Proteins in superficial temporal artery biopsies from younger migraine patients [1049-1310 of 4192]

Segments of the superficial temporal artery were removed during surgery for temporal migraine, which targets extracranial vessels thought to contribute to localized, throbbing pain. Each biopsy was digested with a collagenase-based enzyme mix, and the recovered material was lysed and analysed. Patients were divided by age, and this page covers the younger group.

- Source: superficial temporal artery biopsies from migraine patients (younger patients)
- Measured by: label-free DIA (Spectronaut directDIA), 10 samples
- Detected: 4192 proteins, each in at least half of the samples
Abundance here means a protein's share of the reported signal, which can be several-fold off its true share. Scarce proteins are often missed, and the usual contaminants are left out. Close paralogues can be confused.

RACK1 (Small ribosomal subunit protein RACK1) [P63244]: 53 ppm; EMC10 (ER membrane protein complex subunit 10) [Q5UCC4]: 53 ppm; PFN2 (Profilin-2) [P35080]: 53 ppm; MCEE (Methylmalonyl-CoA epimerase, mitochondrial) [Q96PE7]: 53 ppm; MCCC2 (Methylcrotonoyl-CoA carboxylase beta chain, mitochondrial) [Q9HCC0]: 53 ppm; PYGM (Glycogen phosphorylase, muscle form) [P11217]: 53 ppm; ANPEP (Aminopeptidase N) [P15144]: 53 ppm; IFITM3 (Interferon-induced transmembrane protein 3) [Q01628]: 53 ppm; SEC22B (Vesicle-trafficking protein SEC22b) [O75396]: 53 ppm; MRPL13 (Large ribosomal subunit protein uL13m) [Q9BYD1]: 53 ppm; RPSA (Small ribosomal subunit protein uS2) [P08865]: 53 ppm; PSMB4 (Proteasome subunit beta type-4) [P28070]: 52 ppm; NAXE (NAD(P)H-hydrate epimerase) [Q8NCW5]: 52 ppm; NDUFA3 (NADH dehydrogenase [ubiquinone] 1 alpha subcomplex subunit 3) [O95167]: 52 ppm; MRPS22 (Small ribosomal subunit protein mS22) [P82650]: 52 ppm; SGCD (Delta-sarcoglycan) [Q92629]: 52 ppm; C1QTNF7 (Complement C1q tumor necrosis factor-related protein 7) [Q9BXJ2]: 52 ppm; CD82 (CD82 antigen) [P27701]: 52 ppm; PCMT1 (Protein-L-isoaspartate(D-aspartate) O-methyltransferase) [P22061]: 52 ppm; MINPP1 (Multiple inositol polyphosphate phosphatase 1) [Q9UNW1]: 52 ppm; SDHD (Succinate dehydrogenase [ubiquinone] cytochrome b small subunit, mitochondrial) [O14521]: 52 ppm; RUVBL1 (RuvB-like 1) [Q9Y265]: 52 ppm.
GYS1 (Glycogen [starch] synthase, muscle) [P13807]: 52 ppm; S100A4 (Protein S100-A4) [P26447]: 52 ppm; CCT5 (T-complex protein 1 subunit epsilon) [P48643]: 52 ppm; ANO6 (Anoctamin-6) [Q4KMQ2]: 52 ppm; GALNT2 (Polypeptide N-acetylgalactosaminyltransferase 2) [Q10471]: 51 ppm; SPRYD4 (SPRY domain-containing protein 4) [Q8WW59]: 51 ppm; NIF3L1 (NIF3-like protein 1) [Q9GZT8]: 51 ppm; TICAM2/TMED7 (TIR domain-containing adapter molecule 2) [Q86XR7]: 51 ppm; DMAC2L (ATP synthase subunit s, mitochondrial) [Q99766]: 51 ppm; WDR91 (WD repeat-containing protein 91) [A4D1P6]: 51 ppm; CSE1L (Exportin-2) [P55060]: 51 ppm; PDK2 ([Pyruvate dehydrogenase (acetyl-transferring)] kinase isozyme 2, mitochondrial) [Q15119]: 51 ppm; GATM (Glycine amidinotransferase, mitochondrial) [P50440]: 51 ppm; PON2 (Serum paraoxonase/arylesterase 2) [Q15165]: 51 ppm; TCP1 (T-complex protein 1 subunit alpha) [P17987]: 51 ppm; UQCRH (Cytochrome b-c1 complex subunit 6, mitochondrial) [P07919]: 51 ppm; PVR (Poliovirus receptor) [P15151]: 51 ppm; PSMD12 (26S proteasome non-ATPase regulatory subunit 12) [O00232]: 51 ppm; ARHGDIA (Rho GDP-dissociation inhibitor 1) [P52565]: 51 ppm; SLC3A2 (Amino acid transporter heavy chain SLC3A2) [P08195]: 50 ppm; SLMAP (Sarcolemmal membrane-associated protein) [Q14BN4]: 50 ppm; HDHD3 (Haloacid dehalogenase-like hydrolase domain-containing protein 3) [Q9BSH5]: 50 ppm.
NOTCH3 (Neurogenic locus notch homolog protein 3) [Q9UM47]: 50 ppm; APOB (Apolipoprotein B-100) [P04114]: 50 ppm; PSMB3 (Proteasome subunit beta type-3) [P49720]: 50 ppm; CAPN2 (Calpain-2 catalytic subunit) [P17655]: 50 ppm; EIF3M (Eukaryotic translation initiation factor 3 subunit M) [Q7L2H7]: 50 ppm; G6PD (Glucose-6-phosphate 1-dehydrogenase) [P11413]: 50 ppm; CYP4X1 (Cytochrome P450 4X1) [Q8N118]: 50 ppm; TNPO1 (Transportin-1) [Q92973]: 50 ppm; INPP5A (Inositol polyphosphate-5-phosphatase A) [Q14642]: 50 ppm; PSMC1 (26S proteasome regulatory subunit 4) [P62191]: 50 ppm; EMC2 (ER membrane protein complex subunit 2) [Q15006]: 50 ppm; CSPG4 (Chondroitin sulfate proteoglycan 4) [Q6UVK1]: 50 ppm; DAG1 (Dystroglycan 1) [Q14118]: 49 ppm; RTN2 (Reticulon-2) [O75298]: 49 ppm; A0A0J9YY99 (Ig-like domain-containing protein): 49 ppm; CYB5B (Cytochrome b5 type B) [O43169]: 49 ppm; RDH11 (Retinol dehydrogenase 11) [Q8TC12]: 49 ppm; RPL7A (Large ribosomal subunit protein eL8) [P62424]: 49 ppm; POSTN (Periostin) [Q15063]: 49 ppm; MRPS23 (Small ribosomal subunit protein mS23) [Q9Y3D9]: 49 ppm; EHD4 (EH domain-containing protein 4) [Q9H223]: 49 ppm; APRT (Adenine phosphoribosyltransferase) [P07741]: 49 ppm.
CHMP1A (Charged multivesicular body protein 1a) [Q9HD42]: 49 ppm; DMD (Dystrophin) [P11532]: 49 ppm; IKBIP (Inhibitor of nuclear factor kappa-B kinase-interacting protein) [Q70UQ0]: 49 ppm; C4BPA (C4b-binding protein alpha chain) [P04003]: 49 ppm; ALDH18A1 (Delta-1-pyrroline-5-carboxylate synthase) [P54886]: 49 ppm; MAPK1 (Mitogen-activated protein kinase 1) [P28482]: 49 ppm; RPL11 (Large ribosomal subunit protein uL5) [P62913]: 49 ppm; LAP3 (Cytosol aminopeptidase) [P28838]: 49 ppm; DNAJC3 (DnaJ homolog subfamily C member 3) [Q13217]: 49 ppm; RSU1 (Ras suppressor protein 1) [Q15404]: 48 ppm; MYH14 (Myosin-14) [Q7Z406]: 48 ppm; GPC6 (Glypican-6) [Q9Y625]: 48 ppm; DNAJC13 (DnaJ homolog subfamily C member 13) [O75165]: 48 ppm; GK (Glycerol kinase) [P32189]: 48 ppm; PDAP1 (28 kDa heat- and acid-stable phosphoprotein) [Q13442]: 48 ppm; PMPCA (Mitochondrial-processing peptidase subunit alpha) [Q10713]: 48 ppm; SEC61B (Protein transport protein Sec61 subunit beta) [P60468]: 48 ppm; NCALD (Neurocalcin-delta) [P61601]: 48 ppm; BCKDK (Branched-chain alpha-ketoacid dehydrogenase kinase) [O14874]: 48 ppm; RUVBL2 (RuvB-like 2) [Q9Y230]: 48 ppm; NDUFA6 (NADH dehydrogenase [ubiquinone] 1 alpha subcomplex subunit 6) [P56556]: 48 ppm; S100A6 (Protein S100-A6) [P06703]: 48 ppm.
LACTB (Serine beta-lactamase-like protein LACTB, mitochondrial) [P83111]: 48 ppm; EPDR1 (Mammalian ependymin-related protein 1) [Q9UM22]: 48 ppm; PARVA (Alpha-parvin) [Q9NVD7]: 48 ppm; BTN3A3 (Butyrophilin subfamily 3 member A3) [O00478]: 48 ppm; CD34 (Hematopoietic progenitor cell antigen CD34) [P28906]: 48 ppm; MPZL1 (Myelin protein zero-like protein 1) [O95297]: 48 ppm; VPS45 (Vacuolar protein sorting-associated protein 45) [A0A2R8YE10]: 48 ppm; APPL1 (DCC-interacting protein 13-alpha) [Q9UKG1]: 48 ppm; COPA (Coatomer subunit alpha) [P53621]: 47 ppm; IGLC2/IGLC3 (Immunoglobulin lambda constant 2) [P0DOY2]: 47 ppm; MPST (3-mercaptopyruvate sulfurtransferase) [P25325]: 47 ppm; MPV17 (Mitochondrial inner membrane protein Mpv17) [P39210]: 47 ppm; YARS2 (Tyrosine--tRNA ligase, mitochondrial) [Q9Y2Z4]: 47 ppm; RAB21 (Ras-related protein Rab-21) [Q9UL25]: 47 ppm; ERMP1 (Endoplasmic reticulum metallopeptidase 1) [Q7Z2K6]: 47 ppm; ISYNA1 (Inositol-3-phosphate synthase 1) [Q9NPH2]: 47 ppm; ME3 (NADP-dependent malic enzyme, mitochondrial) [Q16798]: 47 ppm; ACLY (ATP-citrate synthase) [P53396]: 47 ppm; F2 (Prothrombin) [P00734]: 47 ppm; SERPINA4 (Kallistatin) [P29622]: 47 ppm; TMOD1 (Tropomodulin-1) [P28289]: 47 ppm; GPS1 (COP9 signalosome complex subunit 1) [Q13098]: 47 ppm.
A0A804HKE7 (Microtubule-associated protein): 47 ppm; A0A0D9SF53 (RNA helicase): 47 ppm; RAB5C (Ras-related protein Rab-5C) [P51148]: 47 ppm; C8orf82 (UPF0598 protein C8orf82) [Q6P1X6]: 47 ppm; F9 (Coagulation factor IX) [P00740]: 46 ppm; ATP6V1A (V-type proton ATPase catalytic subunit A) [P38606]: 46 ppm; PSMA5 (Proteasome subunit alpha type-5) [P28066]: 46 ppm; EMC4 (ER membrane protein complex subunit 4) [Q5J8M3]: 46 ppm; ARCN1 (Coatomer subunit delta) [P48444]: 46 ppm; MMAB (Corrinoid adenosyltransferase MMAB) [Q96EY8]: 46 ppm; KRAS (GTPase KRas) [P01116]: 46 ppm; POGLUT3 (Protein O-glucosyltransferase 3) [Q7Z4H8]: 46 ppm; PSMA2 (Proteasome subunit alpha type-2) [P25787]: 46 ppm; RPL14 (Large ribosomal subunit protein eL14) [P50914]: 46 ppm; FUCA1 (Tissue alpha-L-fucosidase) [P04066]: 46 ppm; BASP1 (Brain acid soluble protein 1) [P80723]: 46 ppm; LRRC59 (Leucine-rich repeat-containing protein 59) [Q96AG4]: 46 ppm; SLC25A13 (Electrogenic aspartate/glutamate antiporter SLC25A13, mitochondrial) [Q9UJS0]: 46 ppm; ESAM (Endothelial cell-selective adhesion molecule) [Q96AP7]: 46 ppm; EMC7 (Endoplasmic reticulum membrane protein complex subunit 7) [Q9NPA0]: 46 ppm; NUBPL (Iron-sulfur cluster transfer protein NUBPL) [Q8TB37]: 46 ppm; ALOX12 (Polyunsaturated fatty acid lipoxygenase ALOX12) [P18054]: 46 ppm.
ATIC (Bifunctional purine biosynthesis protein ATIC) [P31939]: 46 ppm; SLK (STE20-like serine/threonine-protein kinase) [Q9H2G2]: 45 ppm; PLA2G2A (Phospholipase A2, membrane associated) [P14555]: 45 ppm; A0A1W2PNV4 (Actin-related protein 2/3 complex subunit 1A): 45 ppm; LEMD2 (LEM domain-containing protein 2) [Q8NC56]: 45 ppm; OLA1 (Obg-like ATPase 1) [Q9NTK5]: 45 ppm; ABCB7 (Iron-sulfur clusters transporter ABCB7, mitochondrial) [O75027]: 45 ppm; KARS1 (Lysine--tRNA ligase) [Q15046]: 45 ppm; MSRB3 (Methionine-R-sulfoxide reductase B3) [Q8IXL7]: 45 ppm; RHOA (Transforming protein RhoA) [P61586]: 45 ppm; PDHX (Pyruvate dehydrogenase protein X component, mitochondrial) [O00330]: 45 ppm; DNM2 (Dynamin-2) [P50570]: 45 ppm; TOR1A (Torsin-1A) [O14656]: 45 ppm; MOCS1 (Molybdenum cofactor biosynthesis protein 1) [Q9NZB8]: 45 ppm; LEMD3 (Inner nuclear membrane protein Man1) [Q9Y2U8]: 45 ppm; CP (Ceruloplasmin) [P00450]: 45 ppm; MRPL38 (Large ribosomal subunit protein mL38) [Q96DV4]: 45 ppm; ACSL1 (Long-chain-fatty-acid--CoA ligase 1) [P33121]: 45 ppm; TIMM10 (Mitochondrial import inner membrane translocase subunit Tim10) [P62072]: 45 ppm; PCYOX1L (Prenylcysteine oxidase 1-like) [Q8NBM8]: 45 ppm; ADGRE5 (Adhesion G protein-coupled receptor E5) [P48960]: 45 ppm; DGLUCY (D-glutamate cyclase, mitochondrial) [Q7Z3D6]: 44 ppm.
IPO5 (Importin-5) [O00410]: 44 ppm; EVA1B (Protein eva-1 homolog B) [Q9NVM1]: 44 ppm; LIN7C (Protein lin-7 homolog C) [Q9NUP9]: 44 ppm; P2RX1 (P2X purinoceptor 1) [P51575]: 44 ppm; LMF1 (Lipase maturation factor 1) [Q96S06]: 44 ppm; TXNDC12 (Thioredoxin domain-containing protein 12) [O95881]: 44 ppm; TNS2 (Tensin-2) [Q63HR2]: 44 ppm; H3C1 (Histone H3.1) [P68431]: 44 ppm; GPX3 (Glutathione peroxidase 3) [P22352]: 44 ppm; PDE12 (2',5'-phosphodiesterase 12) [Q6L8Q7]: 44 ppm; COL5A2 (Collagen alpha-2(V) chain) [P05997]: 44 ppm; CBR3 (Carbonyl reductase [NADPH] 3) [O75828]: 44 ppm; PIGU (GPI-anchor transamidase component PIGU) [Q9H490]: 44 ppm; TM9SF3 (Transmembrane 9 superfamily member 3) [Q9HD45]: 44 ppm; MRPL58 (Large ribosomal subunit protein mL62) [Q14197]: 43 ppm; PLPP3 (Phospholipid phosphatase 3) [O14495]: 43 ppm; MTX1 (Metaxin-1) [Q13505]: 43 ppm; UQCRQ (Cytochrome b-c1 complex subunit 8) [O14949]: 43 ppm; CCT2 (T-complex protein 1 subunit beta) [P78371]: 43 ppm; IGF2R (Cation-independent mannose-6-phosphate receptor) [P11717]: 43 ppm; GOT1 (Aspartate aminotransferase, cytoplasmic) [P17174]: 43 ppm; STX4 (Syntaxin-4) [Q12846]: 43 ppm.
C5 (Complement C5) [P01031]: 43 ppm; ELMOD2 (ELMO domain-containing protein 2) [Q8IZ81]: 43 ppm; SNAP23 (Synaptosomal-associated protein 23) [O00161]: 43 ppm; CMPK1 (UMP-CMP kinase) [P30085]: 43 ppm; XRCC6 (X-ray repair cross-complementing protein 6) [P12956]: 43 ppm; SORL1 (Sortilin-related receptor) [Q92673]: 43 ppm; GADD45GIP1 (Large ribosomal subunit protein mL64) [Q8TAE8]: 43 ppm; MBOAT7 (Membrane-bound acylglycerophosphatidylinositol O-acyltransferase MBOAT7) [Q96N66]: 43 ppm; ICAM4 (Intercellular adhesion molecule 4) [Q14773]: 43 ppm; EIF3CL/EIF3C (Eukaryotic translation initiation factor 3 subunit C-like protein) [B5ME19]: 43 ppm; PRKAR2A (cAMP-dependent protein kinase type II-alpha regulatory subunit) [P13861]: 43 ppm; NDUFB5 (NADH dehydrogenase [ubiquinone] 1 beta subcomplex subunit 5, mitochondrial) [O43674]: 43 ppm; FAM3C (Protein FAM3C) [Q92520]: 43 ppm; SND1 (Staphylococcal nuclease domain-containing protein 1) [Q7KZF4]: 43 ppm; SMTN (Smoothelin) [P53814]: 42 ppm; APEH (Acylamino-acid-releasing enzyme) [P13798]: 42 ppm; ZDHHC20 (Palmitoyltransferase ZDHHC20) [Q5W0Z9]: 42 ppm; PLA2G4A (Cytosolic phospholipase A2) [P47712]: 42 ppm; KYAT3 (Kynurenine--oxoglutarate transaminase 3) [Q6YP21]: 42 ppm; REXO2 (Oligoribonuclease, mitochondrial) [Q9Y3B8]: 42 ppm; ABCB10 (ATP-binding cassette sub-family B member 10, mitochondrial) [Q9NRK6]: 42 ppm; NDUFS4 (NADH dehydrogenase [ubiquinone] iron-sulfur protein 4, mitochondrial) [O43181]: 42 ppm.
SYNCRIP (Heterogeneous nuclear ribonucleoprotein Q) [O60506]: 42 ppm; LASP1 (LIM and SH3 domain protein 1) [Q14847]: 42 ppm; CTNNA1 (Catenin alpha-1) [P35221]: 42 ppm; PSMB9 (Proteasome subunit beta type-9) [P28065]: 42 ppm; MAPK3 (Mitogen-activated protein kinase 3) [P27361]: 42 ppm; RPL28 (Large ribosomal subunit protein eL28) [P46779]: 42 ppm; DDR2 (Discoidin domain-containing receptor 2) [Q16832]: 42 ppm; PSMC5 (26S proteasome regulatory subunit 8) [P62195]: 42 ppm; MRPL15 (Large ribosomal subunit protein uL15m) [Q9P015]: 42 ppm; A6NFQ9 (Septin): 42 ppm; TXNL1 (Thioredoxin-like protein 1) [O43396]: 42 ppm; ERMAP (Erythroid membrane-associated protein) [Q96PL5]: 41 ppm; SUOX (Sulfite oxidase, mitochondrial) [P51687]: 41 ppm; TYMP (Thymidine phosphorylase) [P19971]: 41 ppm; ERAP2 (Endoplasmic reticulum aminopeptidase 2) [Q6P179]: 41 ppm; PSMD2 (26S proteasome non-ATPase regulatory subunit 2) [Q13200]: 41 ppm; NPM1 (Nucleophosmin) [P06748]: 41 ppm; F13A1 (Coagulation factor XIII A chain) [P00488]: 41 ppm; TMEM231 (Transmembrane protein 231) [Q9H6L2]: 41 ppm; PRKACB (cAMP-dependent protein kinase catalytic subunit beta) [P22694]: 41 ppm; PGD (6-phosphogluconate dehydrogenase, decarboxylating) [P52209]: 41 ppm; COX7A1 (Cytochrome c oxidase subunit 7A1, mitochondrial) [P24310]: 41 ppm.
COQ5 (2-methoxy-6-polyprenyl-1,4-benzoquinol methylase, mitochondrial) [Q5HYK3]: 41 ppm; WBP2 (WW domain-binding protein 2) [Q969T9]: 41 ppm; FSTL1 (Follistatin-related protein 1) [Q12841]: 41 ppm; PIP4K2A (Phosphatidylinositol 5-phosphate 4-kinase type-2 alpha) [P48426]: 41 ppm; APOA4 (Apolipoprotein A-IV) [P06727]: 41 ppm; MBLAC2 (Acyl-coenzyme A thioesterase MBLAC2) [Q68D91]: 41 ppm; MICOS13 (MICOS complex subunit MIC13) [Q5XKP0]: 41 ppm; ITGA9 (Integrin alpha-9) [Q13797]: 40 ppm; RPL18A (Large ribosomal subunit protein eL20) [Q02543]: 40 ppm; TMEM30A (Cell cycle control protein 50A) [Q9NV96]: 40 ppm; CHCHD3 (MICOS complex subunit MIC19) [Q9NX63]: 40 ppm; PCK2 (Phosphoenolpyruvate carboxykinase [GTP], mitochondrial) [Q16822]: 40 ppm; GSTM3 (Glutathione S-transferase Mu 3) [P21266]: 40 ppm; NDRG2 (Protein NDRG2) [Q9UN36]: 40 ppm; ERG28 (Ergosterol biosynthetic protein 28 homolog) [Q9UKR5]: 40 ppm; PIGK (GPI-anchor transamidase) [Q92643]: 40 ppm; KCNAB1 (Voltage-gated potassium channel subunit beta-1) [Q14722]: 40 ppm; MRPS2 (Small ribosomal subunit protein uS2m) [Q9Y399]: 40 ppm; FAM241A (Uncharacterized protein FAM241A) [Q8N8J7]: 40 ppm; DARS1 (Aspartate--tRNA ligase, cytoplasmic) [P14868]: 40 ppm; PSMD11 (26S proteasome non-ATPase regulatory subunit 11) [O00231]: 40 ppm; SEC61A1 (Protein transport protein Sec61 subunit alpha isoform 1) [P61619]: 40 ppm.
SGCB (Beta-sarcoglycan) [Q16585]: 40 ppm; SULF1 (Extracellular sulfatase Sulf-1) [Q8IWU6]: 40 ppm; CSTB (Cystatin-B) [P04080]: 40 ppm; MRPL3 (Large ribosomal subunit protein uL3m) [P09001]: 40 ppm; RAD23B (UV excision repair protein RAD23 homolog B) [P54727]: 40 ppm; MPC2 (Mitochondrial pyruvate carrier 2) [O95563]: 40 ppm; NFIC (Nuclear factor 1 C-type) [P08651]: 40 ppm; COPS4 (COP9 signalosome complex subunit 4) [Q9BT78]: 40 ppm; RTCB (RNA-splicing ligase RtcB homolog) [Q9Y3I0]: 39 ppm; PLG (Plasminogen) [P00747]: 39 ppm; DNM1L (Dynamin-1-like protein) [O00429]: 39 ppm; SEC24D (Protein transport protein Sec24D) [O94855]: 39 ppm; ADD3 (Gamma-adducin) [Q9UEY8]: 39 ppm; CPB2 (Carboxypeptidase B2) [Q96IY4]: 39 ppm; DNAJC10 (DnaJ homolog subfamily C member 10) [A0A7P0TAQ9]: 39 ppm; SAMHD1 (Deoxynucleoside triphosphate triphosphohydrolase SAMHD1) [Q9Y3Z3]: 39 ppm; SNX3 (Sorting nexin-3) [O60493]: 39 ppm; GBA1 (Lysosomal acid glucosylceramidase) [P04062]: 39 ppm; HRAS (GTPase HRas) [P01112]: 39 ppm; SNX9 (Sorting nexin-9) [Q9Y5X1]: 39 ppm.